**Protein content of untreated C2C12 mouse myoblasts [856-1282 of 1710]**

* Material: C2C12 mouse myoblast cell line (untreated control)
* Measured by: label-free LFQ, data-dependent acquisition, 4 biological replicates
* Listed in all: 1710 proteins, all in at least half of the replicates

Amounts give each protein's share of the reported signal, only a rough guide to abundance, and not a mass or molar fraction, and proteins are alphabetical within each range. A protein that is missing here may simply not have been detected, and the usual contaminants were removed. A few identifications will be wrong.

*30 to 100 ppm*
symbol	protein id	protein name
Abcf2	Q99LE6	ATP-binding cassette sub-family F member 2
Acaca	Q5SWU9	Acetyl-CoA carboxylase 1
Acat1	Q8QZT1	Acetyl-CoA acetyltransferase, mitochondrial
Acbd3	Q8BMP6	Golgi resident protein GCP60
Acp1	Q9D358	Low molecular weight phosphotyrosine protein phosphatase
Adk	P55264	Adenosine kinase
Ado	Q6PDY2	2-aminoethanethiol dioxygenase
Adprs	Q8CG72	ADP-ribosylhydrolase ARH3
Adsl	P54822	Adenylosuccinate lyase
Ahcyl1/Ahcyl2	Q80SW1	S-adenosylhomocysteine hydrolase-like protein 1
Aip	O08915	AH receptor-interacting protein
Ak3	Q9WTP7	GTP:AMP phosphotransferase AK3, mitochondrial
Akap12	Q9WTQ5	A-kinase anchor protein 12
Alox5	P48999	Polyunsaturated fatty acid 5-lipoxygenase
Ap1b1	O35643	AP-1 complex subunit beta-1
Arf4	P61750	ADP-ribosylation factor 4
Arhgap1	Q5FWK3	Rho GTPase-activating protein 1
Arhgef2	Q60875	Rho guanine nucleotide exchange factor 2
Arih1	Q9Z1K5	E3 ubiquitin-protein ligase ARIH1
Arpc5	Q9CPW4	Actin-related protein 2/3 complex subunit 5
Arpin	Q9D0A3	Arpin
Asah1	Q9WV54	Acid ceramidase
Ass1	P16460	Argininosuccinate synthase
Atp6v1g1	Q9CR51	V-type proton ATPase subunit G 1
Atp6v1h	Q8BVE3	V-type proton ATPase subunit H
Bag1	Q60739	BAG family molecular chaperone regulator 1
Bag5	Q8CI32	BAG family molecular chaperone regulator 5
Bag6	Q9Z1R2	Large proline-rich protein BAG6
Bax	Q07813	Apoptosis regulator BAX
Bgn	P28653	Biglycan
Bicd2	Q921C5	Protein bicaudal D homolog 2
Bid	P70444	BH3-interacting domain death agonist
Bles03	Q8VD62	UPF0696 protein C11orf68 homolog
Blvra	Q9CY64	Biliverdin reductase A
Bola2	Q8BGS2	BolA-like protein 2
Bop1	P97452	Ribosome biogenesis protein BOP1
Bub3	Q9WVA3	Mitotic checkpoint protein BUB3
Camk1	Q91YS8	Calcium/calmodulin-dependent protein kinase type 1
Camk2d	Q6PHZ2	Calcium/calmodulin-dependent protein kinase type II subunit delta
Carm1	Q9WVG6	Histone-arginine methyltransferase CARM1
Cbr1	P48758	Carbonyl reductase [NADPH] 1
Cbx5	Q61686	Chromobox protein homolog 5
Ccar2	Q8VDP4	Cell cycle and apoptosis regulator protein 2
Ccdc43	Q9CR29	Coiled-coil domain-containing protein 43
Cdk2	P97377	Cyclin-dependent kinase 2
Cdk4	P30285	Cyclin-dependent kinase 4
Cdk6	Q64261	Cyclin-dependent kinase 6
Cep170	Q6A065	Centrosomal protein of 170 kDa
Cep63	Q3UPP8	Centrosomal protein of 63 kDa
Cert1	Q9EQG9	Ceramide transfer protein
Chchd2	Q9D1L0	Coiled-coil-helix-coiled-coil-helix domain-containing protein 2
Cks1b	P61025	Cyclin-dependent kinases regulatory subunit 1
Clip1	Q922J3	CAP-Gly domain-containing linker protein 1
Clns1a	Q61189	Methylosome subunit pICln
Clpp	O88696	ATP-dependent Clp protease proteolytic subunit, mitochondrial
Cluh	Q5SW19	Clustered mitochondria protein homolog
Cnpy3	Q9DAU1	Protein canopy homolog 3
Cnpy4	Q8BQ47	Protein canopy homolog 4
Colgalt1	Q8K297	Procollagen galactosyltransferase 1
Comt	O88587	Catechol O-methyltransferase
Copa	Q8CIE6	Coatomer subunit alpha
Copg1	Q9QZE5	Coatomer subunit gamma-1
Cops3	O88543	COP9 signalosome complex subunit 3
Cops5	O35864	COP9 signalosome complex subunit 5
Cops7a	Q9CZ04	COP9 signalosome complex subunit 7a
Copz1	P61924	Coatomer subunit zeta-1
Coro1b	Q9WUM3	Coronin-1B
Cpox	P36552	Oxygen-dependent coproporphyrinogen-III oxidase, mitochondrial
Cpped1	Q8BFS6	Serine/threonine-protein phosphatase CPPED1
Cpt2	P52825	Carnitine O-palmitoyltransferase 2, mitochondrial
Creb1/Atf1	Q01147	Cyclic AMP-responsive element-binding protein 1
Creld2	Q9CYA0	Protein disulfide isomerase Creld2
Csnk2a2	O54833	Casein kinase II subunit alpha'
Csrp2	P97314	Cysteine and glycine-rich protein 2
Cstf2	Q8BIQ5	Cleavage stimulation factor subunit 2
Ctbp1	O88712	C-terminal-binding protein 1
Ctnnb1	Q02248	Catenin beta-1
Ctsa	P16675	Lysosomal protective protein
Cul1	Q9WTX6	Cullin-1
Czib	Q8BHG2	CXXC motif containing zinc binding protein
Dbn1	Q9QXS6	Drebrin
Dbnl	Q62418	Drebrin-like protein
Dclk1	Q9JLM8	Serine/threonine-protein kinase DCLK1
Dctn1	O08788	Dynactin subunit 1
Ddx17	Q501J6	Probable ATP-dependent RNA helicase DDX17
Ddx19a	Q61655	ATP-dependent RNA helicase DDX19A
Ddx39b	Q9Z1N5	Spliceosome RNA helicase Ddx39b
Denr	Q9CQJ6	Density-regulated protein
Dhx9	O70133	ATP-dependent RNA helicase A
Dnajb11	Q99KV1	DnaJ homolog subfamily B member 11
Dnajb4	Q9D832	DnaJ homolog subfamily B member 4
Dnajc10	Q9DC23	DnaJ homolog subfamily C member 10
Dnajc3	Q91YW3	DnaJ homolog subfamily C member 3
Dnm2	P39054	Dynamin-2
Dpp8	Q80YA7	Dipeptidyl peptidase 8
Dpp9	Q8BVG4	Dipeptidyl peptidase 9
Drg1	P32233	Developmentally-regulated GTP-binding protein 1
Dusp3	Q9D7X3	Dual specificity protein phosphatase 3
Dync1li1	Q8R1Q8	Cytoplasmic dynein 1 light intermediate chain 1
Eea1	Q8BL66	Early endosome antigen 1
Eef2k	O08796	Eukaryotic elongation factor 2 kinase
Efhd2	Q9D8Y0	EF-hand domain-containing protein D2
Eftud2	O08810	116 kDa U5 small nuclear ribonucleoprotein component
Ehd4	Q9EQP2	EH domain-containing protein 4
Eif3k	Q9DBZ5	Eukaryotic translation initiation factor 3 subunit K
Eif3m	Q99JX4	Eukaryotic translation initiation factor 3 subunit M
Eif4a3	Q91VC3	Eukaryotic initiation factor 4A-III
Eif4g1	Q6NZJ6	Eukaryotic translation initiation factor 4 gamma 1
Eif4g2	Q62448	Eukaryotic translation initiation factor 4 gamma 2
Eif5	P59325	Eukaryotic translation initiation factor 5
Elac2	Q80Y81	Zinc phosphodiesterase ELAC protein 2
Eml1	Q05BC3	Echinoderm microtubule-associated protein-like 1
Eml2	Q7TNG5	Echinoderm microtubule-associated protein-like 2
Ensa	P60840	Alpha-endosulfine
Epb41l2	O70318	Band 4.1-like protein 2
Epb41l3	Q9WV92	Band 4.1-like protein 3
Ephx1	Q9D379	Epoxide hydrolase 1
Eps15	P42567	Epidermal growth factor receptor substrate 15
Erh	P84089	Enhancer of rudimentary homolog
Etfb	Q9DCW4	Electron transfer flavoprotein subunit beta
Ewsr1	Q61545	RNA-binding protein EWS
Exosc4	Q921I9	Exosome complex component RRP41
Faf1	P54731	FAS-associated factor 1
FAM120A	Q6A0A9	Constitutive coactivator of PPAR-gamma-like protein 1
Fam98a	Q3TJZ6	Protein FAM98A
Farsb	Q9WUA2	Phenylalanine--tRNA ligase beta subunit
Fermt2	Q8CIB5	Fermitin family homolog 2
Fkbp9	Q9Z247	Peptidyl-prolyl cis-trans isomerase FKBP9
Fn1	P11276	Fibronectin
Fntb	Q8K2I1	Protein farnesyltransferase subunit beta
Fth1	P09528	Ferritin heavy chain
Fto	Q8BGW1	Alpha-ketoglutarate-dependent dioxygenase FTO
Fyco1	Q8VDC1	FYVE and coiled-coil domain-containing protein 1
G3bp2	P97379	Ras GTPase-activating protein-binding protein 2
Gale	Q8R059	UDP-glucose 4-epimerase
Galk1	Q9R0N0	Galactokinase
Gamt	O35969	Guanidinoacetate N-methyltransferase
Gapvd1	Q6PAR5	GTPase-activating protein and VPS9 domain-containing protein 1
Gatd1	Q8BFQ8	Glutamine amidotransferase-like class 1 domain-containing protein 1
Gclc	P97494	Glutamate--cysteine ligase catalytic subunit
Gclm	O09172	Glutamate--cysteine ligase regulatory subunit
Gcn1	E9PVA8	Stalled ribosome sensor GCN1
Get4	Q9D1H7	Golgi to ER traffic protein 4 homolog
Gfm1	Q8K0D5	Elongation factor G, mitochondrial
Gga1	Q8R0H9	ADP-ribosylation factor-binding protein GGA1
Glb1	P23780	Beta-galactosidase
Glrx5	Q80Y14	Glutaredoxin-related protein 5, mitochondrial
Gmfb	Q9CQI3	Glia maturation factor beta
Gmps	Q3THK7	GMP synthase [glutamine-hydrolyzing]
Gnai2	P08752	Guanine nucleotide-binding protein G(i) subunit alpha-2
Gnb1/Gnb2	P62874	Guanine nucleotide-binding protein G(I)/G(S)/G(T) subunit beta-1
Gnpda1	O88958	Glucosamine-6-phosphate deaminase 1
Gns	Q8BFR4	N-acetylglucosamine-6-sulfatase
Gpc1	Q9QZF2	Glypican-1
Gps1	Q99LD4	COP9 signalosome complex subunit 1
Grb2	Q60631	Growth factor receptor-bound protein 2
Grhpr	Q91Z53	Glyoxylate reductase/hydroxypyruvate reductase
Grpel1	Q99LP6	GrpE protein homolog 1, mitochondrial
Gsk3b	Q9WV60	Glycogen synthase kinase-3 beta
Gstm5	P48774	Glutathione S-transferase Mu 5
Gtpbp1	O08582	GTP-binding protein 1
Gyg1	Q9R062	Glycogenin-1
Hadh	Q61425	Hydroxyacyl-coenzyme A dehydrogenase, mitochondrial
Hadha	Q8BMS1	Trifunctional enzyme subunit alpha, mitochondrial
Hat1	Q8BY71	Histone acetyltransferase type B catalytic subunit
Hdac1	O09106	Histone deacetylase 1
Hdgfl2	Q3UMU9	Hepatoma-derived growth factor-related protein 2
Hebp1	Q9R257	Heme-binding protein 1
Hint2	Q9D0S9	Adenosine 5'-monophosphoramidase HINT2
Hirip3	Q8BLH7	HIRA-interacting protein 3
Hnrnpa0	Q9CX86	Heterogeneous nuclear ribonucleoprotein A0
Hnrnpll	Q921F4	Heterogeneous nuclear ribonucleoprotein L-like
Hnrnpm	Q9D0E1	Heterogeneous nuclear ribonucleoprotein M
Hnrnpul1	Q8VDM6	Heterogeneous nuclear ribonucleoprotein U-like protein 1
Hook3	Q8BUK6	Protein Hook homolog 3
Hs1bp3	Q3TC93	HCLS1-binding protein 3
Hsd17b10	O08756	3-hydroxyacyl-CoA dehydrogenase type-2
Hsd17b4	P51660	Peroxisomal multifunctional enzyme type 2
Hspa14	Q99M31	Heat shock 70 kDa protein 14
Hspb8	Q9JK92	Heat shock protein beta-8
Htra2	Q9JIY5	Serine protease HTRA2, mitochondrial
Hyi	Q8R1F5	Putative hydroxypyruvate isomerase
Ift25	Q9D6H2	Intraflagellar transport protein 25 homolog
Igbp1	Q61249	Immunoglobulin-binding protein 1
Ilf3	Q9Z1X4	Interleukin enhancer-binding factor 3
Impdh1	P50096	Inosine-5'-monophosphate dehydrogenase 1
Iqgap1	Q9JKF1	Ras GTPase-activating-like protein IQGAP1
Isoc1	Q91V64	Isochorismatase domain-containing protein 1
Itgb1	P09055	Integrin beta-1
Itpa	Q9D892	Inosine triphosphate pyrophosphatase
Khdrbs1	Q60749	KH domain-containing, RNA-binding, signal transduction-associated protein 1
Kifbp	Q6ZPU9	KIF-binding protein
Lamp1	P11438	Lysosome-associated membrane glycoprotein 1
Larp1	Q6ZQ58	La-related protein 1
Larp7	Q05CL8	La-related protein 7
Lbh	Q9CX60	Protein LBH
Lima1	Q9ERG0	LIM domain and actin-binding protein 1
Lsm12	Q9D0R8	Protein LSM12
Lsm14a	Q8K2F8	Protein LSM14 homolog A
Lsm6	P62313	U6 snRNA-associated Sm-like protein LSm6
Luc7l2	Q7TNC4	Putative RNA-binding protein Luc7-like 2
Lyar	Q08288	Cell growth-regulating nucleolar protein
Map1a	Q9QYR6	Microtubule-associated protein 1A
Map2k1	P31938	Dual specificity mitogen-activated protein kinase kinase 1
Mat2b	Q99LB6	Methionine adenosyltransferase 2 subunit beta
Matr3	Q8K310	Matrin-3
Mcm3	P25206	DNA replication licensing factor MCM3
Mcm5	P49718	DNA replication licensing factor MCM5
Mea1	Q64327	Male-enhanced antigen 1
Mecr	Q9DCS3	Enoyl-[acyl-carrier-protein] reductase, mitochondrial
Mesd	Q9ERE7	LRP chaperone MESD
Mix23	Q8R3Q6	Protein MIX23
Mob4	Q6PEB6	MOB-like protein phocein
Mpi	Q924M7	Mannose-6-phosphate isomerase
Mrpl12	Q9DB15	Large ribosomal subunit protein bL12m
Mrps23	Q8VE22	Small ribosomal subunit protein mS23
Mthfd2	P18155	Bifunctional methylenetetrahydrofolate dehydrogenase/cyclohydrolase, mitochondrial
Mvd	Q99JF5	Diphosphomevalonate decarboxylase
Mydgf	Q9CPT4	Myeloid-derived growth factor
Myo1c	Q9WTI7	Unconventional myosin-Ic
Naa10/Naa11	Q9QY36	N-alpha-acetyltransferase 10
Naa15	Q80UM3	N-alpha-acetyltransferase 15, NatA auxiliary subunit
Naa25	Q8BWZ3	N-alpha-acetyltransferase 25, NatB auxiliary subunit
Naa50	Q6PGB6	N-alpha-acetyltransferase 50
Nae1	Q8VBW6	NEDD8-activating enzyme E1 regulatory subunit
Nagk	Q9QZ08	N-acetyl-D-glucosamine kinase
Napa	Q9DB05	Alpha-soluble NSF attachment protein
Nckap1	P28660	Nck-associated protein 1
Ndufs1	Q91VD9	NADH-ubiquinone oxidoreductase 75 kDa subunit, mitochondrial
Nenf	Q9CQ45	Neudesin
Nherf1	P70441	Na(+)/H(+) exchange regulatory cofactor NHE-RF1
Nid1	P10493	Nidogen-1
Nif3l1	Q9EQ80	NIF3-like protein 1
Nisch	Q80TM9	Nischarin
Nit2	Q9JHW2	Omega-amidase NIT2
Nmral1	Q8K2T1	NmrA-like family domain-containing protein 1
Nono	Q99K48	Non-POU domain-containing octamer-binding protein
Nrbp1	Q99J45	Nuclear receptor-binding protein
Nt5c2	Q3V1L4	Cytosolic purine 5'-nucleotidase
Nt5c3b	Q3UFY7	7-methylguanosine phosphate-specific 5'-nucleotidase
Nucb2	P81117	Nucleobindin-2
Nudcd3	Q8R1N4	NudC domain-containing protein 3
Nudt3	Q9JI46	Diphosphoinositol polyphosphate phosphohydrolase 1
Nudt5	Q9JKX6	ADP-sugar pyrophosphatase
Nudt9	Q8BVU5	ADP-ribose pyrophosphatase, mitochondrial
Nup43	P59235	Nucleoporin Nup43
Nup62	Q63850	Nuclear pore glycoprotein p62
Nup93	Q8BJ71	Nuclear pore complex protein Nup93
Ogfr	Q99PG2	Opioid growth factor receptor
Osbp	Q3B7Z2	Oxysterol-binding protein 1
P4ha2	Q60716	Prolyl 4-hydroxylase subunit alpha-2
Pafah1b1	P63005	Platelet-activating factor acetylhydrolase IB subunit beta
Pak2	Q8CIN4	Serine/threonine-protein kinase PAK 2
Pakap	O54931	PALM2-AKAP2 fusion protein
Parva	Q9EPC1	Alpha-parvin
Pcnp	Q6P8I4	PEST proteolytic signal-containing nuclear protein
Pdlim2	Q8R1G6	PDZ and LIM domain protein 2
Pdxk	Q8K183	Pyridoxal kinase
Pepd	Q11136	Xaa-Pro dipeptidase
Pex19	Q8VCI5	Peroxisomal biogenesis factor 19
Pfdn1	Q9CWM4	Prefoldin subunit 1
Pfkp	Q9WUA3	ATP-dependent 6-phosphofructokinase, platelet type
Pin1	Q9QUR7	Peptidyl-prolyl cis-trans isomerase NIMA-interacting 1
Pir	Q9D711	Pirin
Pitpnb	P53811	Phosphatidylinositol transfer protein beta isoform
Pitrm1	Q8K411	Presequence protease, mitochondrial
Pkig	O70139	cAMP-dependent protein kinase inhibitor gamma
Plaa	P27612	Phospholipase A-2-activating protein
Plbd2	Q3TCN2	Putative phospholipase B-like 2
Plcb3	P51432	1-phosphatidylinositol 4,5-bisphosphate phosphodiesterase beta-3
Plod2	Q9R0B9	Procollagen-lysine,2-oxoglutarate 5-dioxygenase 2
Plpbp	Q9Z2Y8	Pyridoxal phosphate homeostasis protein
Pmpca	Q9DC61	Mitochondrial-processing peptidase subunit alpha
Pofut2	Q8VHI3	GDP-fucose protein O-fucosyltransferase 2
Polr2b	Q8CFI7	DNA-directed RNA polymerase II subunit RPB2
Polr2c	P97760	DNA-directed RNA polymerase II subunit RPB3
Polr2h	Q923G2	DNA-directed RNA polymerases I, II, and III subunit RPABC3
Ppa2	Q91VM9	Inorganic pyrophosphatase 2, mitochondrial
Ppil1	Q9D0W5	Peptidyl-prolyl cis-trans isomerase-like 1
Ppm1b	P36993	Protein phosphatase 1B
Ppp1r11	Q8K1L5	E3 ubiquitin-protein ligase PPP1R11
Ppp1r8	Q8R3G1	Nuclear inhibitor of protein phosphatase 1
Ppp2r5e	Q61151	Serine/threonine-protein phosphatase 2A 56 kDa regulatory subunit epsilon isoform
Ppp3ca	P63328	Protein phosphatase 3 catalytic subunit alpha
Ppp4c	P97470	Serine/threonine-protein phosphatase 4 catalytic subunit
Ppp4r2	Q0VGB7	Serine/threonine-protein phosphatase 4 regulatory subunit 2
Ppt1	O88531	Palmitoyl-protein thioesterase 1
Prkar2a	P12367	cAMP-dependent protein kinase type II-alpha regulatory subunit
Prpf8	Q99PV0	Pre-mRNA-processing-splicing factor 8
Prps1	Q9D7G0	Ribose-phosphate pyrophosphokinase 1
Prpsap1	Q9D0M1	Phosphoribosyl pyrophosphate synthase-associated protein 1
Prune2	Q52KR3	Protein prune homolog 2
Psip1	Q99JF8	PC4 and SFRS1-interacting protein
Psmd9	Q9CR00	26S proteasome non-ATPase regulatory subunit 9
Psme3	P61290	Proteasome activator complex subunit 3
Psme3ip1	Q91WE2	PSME3-interacting protein
Psmg1	Q9JK23	Proteasome assembly chaperone 1
Pter	Q60866	N-acetyltaurine hydrolase
Ptgr3	Q8BGC4	Prostaglandin reductase-3
Ptpn11	P35235	Tyrosine-protein phosphatase non-receptor type 11
Purb	O35295	Transcriptional regulator protein Pur-beta
Pwp1	Q99LL5	Periodic tryptophan protein 1 homolog
Pycr3	Q9DCC4	Pyrroline-5-carboxylate reductase 3
Pygb	Q8CI94	Glycogen phosphorylase, brain form
Q9D937	Q9D937	Uncharacterized protein C11orf98 homolog
Qdpr	Q8BVI4	Dihydropteridine reductase
Rab14	Q91V41	Ras-related protein Rab-14
Rab2a	P53994	Ras-related protein Rab-2A
Rab5c	P35278	Ras-related protein Rab-5C
Rac1/Rac3/Rac2	P63001	Ras-related C3 botulinum toxin substrate 1
Raly	Q64012	RNA-binding protein Raly
Ranbp3	Q9CT10	Ran-binding protein 3
Rangap1	P46061	Ran GTPase-activating protein 1
Rap1gds1	E9Q912	Rap1 GTPase-GDP dissociation stimulator 1
Rbm39	Q8VH51	RNA-binding protein 39
Rbpj	P31266	Recombining binding protein suppressor of hairless
Rcn3	Q8BH97	Reticulocalbin-3
Rela	Q04207	Transcription factor p65
Rnpep	Q8VCT3	Aminopeptidase B
Rock2	P70336	Rho-associated protein kinase 2
Rpa1	Q8VEE4	Replication protein A 70 kDa DNA-binding subunit
Rpa3	Q9CQ71	Replication protein A 14 kDa subunit
Rpl22l1	Q9D7S7	Ribosomal protein eL22-like 1
Rpl29	P47915	Large ribosomal subunit protein eL29
Rpn2	Q9DBG6	Dolichyl-diphosphooligosaccharide--protein glycosyltransferase subunit 2
Rragc/Rragd	Q99K70	Ras-related GTP-binding protein C
Rsl1d1	Q8BVY0	Ribosomal L1 domain-containing protein 1
RTRAF	Q9CQE8	RNA transcription, translation and transport factor protein
S100a1	P56565	Protein S100-A1
Sarnp	Q9D1J3	SAP domain-containing ribonucleoprotein
Scrn2	Q8VCA8	Secernin-2
Sec22b	O08547	Vesicle-trafficking protein SEC22b
Sec23b	Q9D662	Protein transport protein Sec23B
Sec31a	Q3UPL0	Protein transport protein Sec31A
Sephs1	Q8BH69	Selenide, water dikinase 1
Septin10	Q8C650	Septin-10
Septin5	Q9Z2Q6	Septin-5
Sf1	Q64213	Splicing factor 1
Sf3a1	Q8K4Z5	Splicing factor 3A subunit 1
Sf3b1	Q99NB9	Splicing factor 3B subunit 1
Sfpq	Q8VIJ6	Splicing factor, proline- and glutamine-rich
Sfr1	Q8BP27	Swi5-dependent recombination DNA repair protein 1 homolog
Sh3gl1	Q62419	Endophilin-A2
Sh3glb1	Q9JK48	Endophilin-B1
Shmt1	P50431	Serine hydroxymethyltransferase, cytosolic
Skic8	Q9ERF3	Superkiller complex protein 8
Smndc1	Q8BGT7	Survival of motor neuron-related-splicing factor 30
Snrnp200	Q6P4T2	U5 small nuclear ribonucleoprotein 200 kDa helicase
Snrnp70	Q62376	U1 small nuclear ribonucleoprotein 70 kDa
Snrpa	Q62189	U1 small nuclear ribonucleoprotein A
Snrpb/Snrpn	P27048	Small nuclear ribonucleoprotein-associated protein B
Snrpb2	Q9CQI7	U2 small nuclear ribonucleoprotein B''
Snrpf	P62307	Small nuclear ribonucleoprotein F
Snx2	Q9CWK8	Sorting nexin-2
Snx3	O70492	Sorting nexin-3
Snx5	Q9D8U8	Sorting nexin-5
Snx6	Q6P8X1	Sorting nexin-6
Snx9	Q91VH2	Sorting nexin-9
Sord	Q64442	Sorbitol dehydrogenase
Spag9	Q58A65	C-Jun-amino-terminal kinase-interacting protein 4
Spart	Q8R1X6	Spartin
Sqor	Q9R112	Sulfide:quinone oxidoreductase, mitochondrial
Sri	Q6P069	Sorcin
Srrm1	Q52KI8	Serine/arginine repetitive matrix protein 1
Srrt	Q99MR6	Serrate RNA effector molecule homolog
Srsf4	Q8VE97	Serine/arginine-rich splicing factor 4
Stam	P70297	Signal transducing adapter molecule 1
Stk24/Stk26/Stk25	Q99KH8	Serine/threonine-protein kinase 24
Strip1	Q8C079	Striatin-interacting protein 1
Strn	O55106	Striatin
Strn3	Q9ERG2	Striatin-3
Suclg2	Q9Z2I8	Succinate--CoA ligase [GDP-forming] subunit beta, mitochondrial
Sumf2	Q8BPG6	Inactive C-alpha-formylglycine-generating enzyme 2
Supt16h	Q920B9	FACT complex subunit SPT16
Supt5h	O55201	Transcription elongation factor SPT5
Syap1	Q9D5V6	Synapse-associated protein 1
Sync	Q9EPM5	Syncoilin
Tbc1d15	Q9CXF4	TBC1 domain family member 15
Tbcd	Q8BYA0	Tubulin-specific chaperone D
Thrap3	Q569Z6	Thyroid hormone receptor-associated protein 3
Tiprl	Q8BH58	TIP41-like protein
Tjp1	P39447	Tight junction protein 1
Tmed9	Q99KF1	Transmembrane emp24 domain-containing protein 9
Tnks1bp1	P58871	182 kDa tankyrase-1-binding protein
Tns2/Tns3	Q8CGB6	Tensin-2
Tppp3	Q9CRB6	Tubulin polymerization-promoting protein family member 3
Tpr	F6ZDS4	Nucleoprotein TPR
Trip10	Q8CJ53	Cdc42-interacting protein 4
Tsfm	Q9CZR8	Elongation factor Ts, mitochondrial
Tsr1	Q5SWD9	Pre-rRNA-processing protein TSR1 homolog
Ttc1	Q91Z38	Tetratricopeptide repeat protein 1
Tubb3	Q9ERD7	Tubulin beta-3 chain
Txn2	P97493	Thioredoxin, mitochondrial
U2af2	P26369	Splicing factor U2AF 65 kDa subunit
Uap1	Q91YN5	UDP-N-acetylhexosamine pyrophosphorylase
Uba5	Q8VE47	Ubiquitin-like modifier-activating enzyme 5
Ubap2	Q91VX2	Ubiquitin-associated protein 2
Ube2m	P61082	NEDD8-conjugating enzyme Ubc12
Ube2o	Q6ZPJ3	(E3-independent) E2 ubiquitin-conjugating enzyme UBE2O
Ube3a	O08759	Ubiquitin-protein ligase E3A
Ublcp1	Q8BGR9	Ubiquitin-like domain-containing CTD phosphatase 1
Ubxn1	Q922Y1	UBX domain-containing protein 1
Ufm1	P61961	Ubiquitin-fold modifier 1
Uso1	Q9Z1Z0	General vesicular transport factor p115
Usp15	Q8R5H1	Ubiquitin carboxyl-terminal hydrolase 15
Usp47	Q8BY87	Ubiquitin carboxyl-terminal hydrolase 47
Usp7	Q6A4J8	Ubiquitin carboxyl-terminal hydrolase 7
Usp9x	P70398	Ubiquitin carboxyl-terminal hydrolase 9X
Vcan	Q62059	Versican core protein
Vdac1	Q60932	Non-selective voltage-gated ion channel VDAC1
Vdac2	Q60930	Non-selective voltage-gated ion channel VDAC2
Vdac3	Q60931	Non-selective voltage-gated ion channel VDAC3
Vps26a	P40336	Vacuolar protein sorting-associated protein 26A
Vps26b	Q8C0E2	Vacuolar protein sorting-associated protein 26B
Vwa5a	Q99KC8	von Willebrand factor A domain-containing protein 5A
Wasf2	Q8BH43	Actin-binding protein WASF2
Wdr12	Q9JJA4	Ribosome biogenesis protein WDR12
Wdr4	Q9EP82	tRNA (guanine-N(7)-)-methyltransferase non-catalytic subunit WDR4
Xrcc5	P27641	X-ray repair cross-complementing protein 5
Xrcc6	P23475	X-ray repair cross-complementing protein 6
Yap1	P46938	Transcriptional coactivator YAP1
Ykt6	Q9CQW1	Synaptobrevin homolog YKT6
Ythdf3	Q8BYK6	YTH domain-containing family protein 3
Zc3h15	Q3TIV5	Zinc finger CCCH domain-containing protein 15
Znf207	Q9JMD0	BUB3-interacting and GLEBS motif-containing protein ZNF207
Znf622	Q91VY9	Cytoplasmic 60S subunit biogenesis factor ZNF622
Zranb2	Q9R020	Zinc finger Ran-binding domain-containing protein 2